Title: PCP4 (Calmodulin regulator protein PCP4) in Homo sapiens [P48539]

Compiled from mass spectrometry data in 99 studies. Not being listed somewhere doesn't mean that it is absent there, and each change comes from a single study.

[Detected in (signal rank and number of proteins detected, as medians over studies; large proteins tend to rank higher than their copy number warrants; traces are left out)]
• COR-L24 cells: rank 260 of 8500 (1 study)
• MFM223 and MDA-MB-231 cells: rank 240 of 6900 (1 study)
• Merkel cell carcinoma xenograft tumor (Homo sapiens with Mus musculus): rank 340 of 11000 (1 study)
• substantia nigra: rank 280 of 4800 (3 studies, 28 to 500)
• PeTa cells: rank 360 of 3700 (1 study)
• cerebellar cortex: rank 180 of 790 (1 study)
• MM.1S cells: rank 600 of 5400 (7 studies, 300 to 2500)
• pheochromocytoma cells: rank 560 of 3600 (1 study)
• WaGa cells (Homo sapiens with Merkel cell polyomavirus): rank 740 of 4200 (1 study)
• seminal vesicle: rank 570 of 1800 (1 study)
• neurons: rank 1000 of 5800 (1 study)
• MKL-1 cells (Homo sapiens with Merkel cell polyomavirus): rank 1000 of 3900 (1 study)
• prostate: rank 1200 of 4700 (2 studies, 920 to 1400)
• pancreatic islets: rank 1300 of 5200 (2 studies, 1100 to 1500)
• cerebellar white matter: rank 560 of 890 (1 study)
• cerebrospinal fluid: rank 740 of 1600 (3 studies, 740 to 780)
• urinary bladder: rank 1300 of 4600 (1 study)
• double-positive cells: rank 1500 of 5800 (1 study)
• frontal cortex: rank 1500 of 5500 (2 studies, 1500 to 1600)
• dorsolateral prefrontal cortex: rank 1100 of 2800 (1 study)
• cerebral cortex: rank 1500 of 5500 (4 studies, 1200 to 4300)
• amygdala: rank 870 of 1700 (1 study)
• white matter: rank 1300 of 3600 (3 studies, 430 to 1600)
• hippocampus: rank 1500 of 4100 (3 studies, 880 to 2200)
• Purkinje cells: rank 1400 of 3400 (1 study)
• retinal pigment epithelium: rank 2200 of 7100 (1 study)
• brainstem organoids: rank 1500 of 3000 (1 study)
• cortical organoids: rank 2000 of 4900 (1 study)
• iPSC-derived dopaminergic neurons: rank 2700 of 8800 (1 study)
• occipital cortex: rank 1800 of 3800 (1 study)
• pancreatic neuroendocrine neoplasm: rank 2500 of 7000 (1 study)
• kidney tubules: rank 2200 of 5000 (1 study)
• MCF7 cells: rank 2200 of 5000 (7 studies, 1700 to 4900)
• cerebellum: rank 1900 of 3800 (2 studies, 1600 to 2200)
• iris: rank 1700 of 2800 (1 study)
• telencephalic organoids: rank 2500 of 5900 (1 study)
• brainstem: rank 2100 of 4000 (1 study)
• NCI-H660 cells: rank 3200 of 9500 (1 study)
• brain: rank 2100 of 3800 (3 studies, 350 to 2300)
• iPSC-derived retinal pigment epithelium: rank 3200 of 7600 (1 study)
• induced neurons: rank 3600 of 8700 (2 studies, 1700 to 5400)
• iPSC-derived neuronal cells: rank 3400 of 7600 (1 study)
• premotor cortex: rank 2400 of 3700 (1 study)
• prefrontal cortex: rank 3100 of 5100 (2 studies, 540 to 5700)
• medulloblastoma: rank 4000 of 8200 (1 study)
• medulloblastoma tumor: rank 4100 of 8300 (1 study)
• transplanted colon organoids: rank 3700 of 6700 (1 study)
• RPMI-8226 cells: rank 3100 of 4500 (2 studies, 990 to 5200)
• MCF7 and T47D cells: rank 4000 of 7400 (1 study)
• ovarian clear cell carcinoma cells: rank 3600 of 6100 (1 study)
• cerebral organoids: rank 3800 of 6800 (4 studies, 3400 to 4100)
• iPSC-derived neural cells: rank 4300 of 8300 (1 study)
• VCaP cells: rank 4000 of 7100 (1 study)
• kidney tubulointerstitium: rank 4100 of 6800 (1 study)
• DLD-1 cells: rank 4400 of 6600 (3 studies, 2000 to 4700)
• colon organoids: rank 4800 of 7500 (1 study)
• T47D cells: rank 4700 of 6900 (1 study)
• lung: rank 5700 of 8800 (1 study)
• ovarian tumor: rank 5800 of 8900 (1 study)
• colorectal tumor: rank 6300 of 10000 (1 study)

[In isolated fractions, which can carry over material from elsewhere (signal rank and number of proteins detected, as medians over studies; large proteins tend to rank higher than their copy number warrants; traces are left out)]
• substantia nigra, neuromelanin granules: rank 46 of 1800 (1 study)
• caudate nucleus, extracellular vesicles: rank 170 of 840 (1 study)
• hippocampus, lysis buffer extract: rank 700 of 4300 (1 study)
• retina, lysis buffer extract: rank 860 of 4400 (1 study)
• hippocampus, RIPA buffer extract: rank 1200 of 4200 (1 study)

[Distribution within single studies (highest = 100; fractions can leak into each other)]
• MCF7 cells 100, SK-BR-3 cells 65, HCC70 cells 32, HCC1937 cells 30, down to HCC1569 cells 21
• MCF7 cells 100, T47D cells 30, CAL-51 cells 21, MDA-MB-157 cells 20, down to SUM149PT cells 11
• COR-L24 cells 100, TT cells 1, SU.86.86 cells 1
• cerebellar cortex 100, cerebellar white matter 36, spinal cord 25, cerebral cortex 6

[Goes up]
• human neural stem cells differentiated in culture for 14 days vs human neural stem cells in culture; 14 days of differentiation (PBS) vs undifferentiated: quantified only in PBS (n=3)
• human hiPSC-derived Ngn2-induced neurons vs human hiPSCs; Ngn2-induced neurons (18 days) vs hiPSCs: quantified only in iN neurons (n=2)
• human iPSC-derived cells carrying doxycycline-inducible NGN2, cultured feeder-free; day 7 of neuronal induction vs undifferentiated iPSCs: quantified only in Day 7 neurons (n=3)
• human iPSC-derived cells carrying doxycycline-inducible NGN2, cultured feeder-free; day 14 of neuronal induction vs undifferentiated iPSCs: quantified only in Day 14 neurons (n=3)
• human LUHMES cells differentiated towards neurons in culture; day 15 of differentiation vs day 0, wild type: quantified only in WT day 15 (n=3)

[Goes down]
• surgically resected breast tissue from patients with triple-negative breast cancer; triple-negative breast tumor vs matched adjacent non-tumor tissue: 3.7-fold (n=9)
• brain microvessels isolated from post-mortem human cortex; development group (neonates and infants) vs children and adults: 3.5-fold (n=10)
• human iPSC-derived (KOLF2.1J) neurons differentiated for 21 days; HSV-1 (MOI 0.1, 5 days) vs mock infection: quantified only in mock 5 d (n=3)
• human iPSC-derived (KOLF2.1J) neurons differentiated for 21 days; HSV-1 (MOI 1, 5 days) vs mock infection: quantified only in mock 5 d (n=3)
• human MCF7 breast cancer cells; co-culture with MDA-MB-231 cells (24 h, Transwell) vs culture alone: 1.5-fold (n=3)
• human MCF-7 breast cancer cells FACS-sorted from 3D spheroids; co-culture with neural progenitor cells vs spheroids alone: 13-fold (n=4)
• human MCF7 breast cancer cells; tamoxifen-resistant (TAMR) vs parental, both serum-starved and unstimulated: quantified only in parental 0 min (n=3)
• human MM.1S multiple myeloma cells; E14 (1 µM, 18 h) vs DMSO: 1.5-fold (n=4)
• human NCI-H510 small cell lung cancer cells with doxycycline-inducible ONECUT2; ONECUT2 induction with doxycycline vs uninduced: 3.8-fold (n=4)
• human NCI-H660 cells; compound T (48 h) vs DMSO: 1.8-fold (n=3)
• human induced pluripotent stem cell-derived retinal pigment epithelium monolayers; 12 h after enzymatic dissociation vs undissociated monolayer: 1.5-fold (n=3)
• human induced pluripotent stem cell-derived retinal pigment epithelium monolayers; 48 h after enzymatic dissociation vs undissociated monolayer: 2.3-fold (n=3)
• full-thickness skin biopsies from leg wounds of healthy older adults; 2 days after wounding vs 1 day after wounding: 2.6-fold (n=14)
• full-thickness skin biopsies from leg wounds of healthy older adults; 7 days after wounding vs 1 day after wounding: 4.9-fold (n=14)
• intact dorsal forebrain-enriched telencephalic organoids grown from human H9 embryonic stem cells; day 60 vs day 40: 2.1-fold (n=3)

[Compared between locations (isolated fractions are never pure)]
• sorted cells of the IDH1-mutant astrocytoma-derived line LGG275 after growth factor withdrawal; CD44-negative GLAST-negative oligodendrocyte-like cells vs CD44-positive GLAST-positive astrocyte-like cells: quantified only in oligodendrocyte-like (n=3)
• Homo sapiens; hSYN1::dTomato+ neurons vs SOX2::EGFP+ progenitors at day 60: 2.8-fold higher (n=3)
• Homo sapiens; hSYN1::dTomato+ neurons vs SOX2::EGFP+ progenitors at day 90: 1.4-fold higher (n=3)
• Homo sapiens; hSYN1::dTomato+ neurons vs SOX2::EGFP+ progenitors at day 120: 1.8-fold higher (n=3)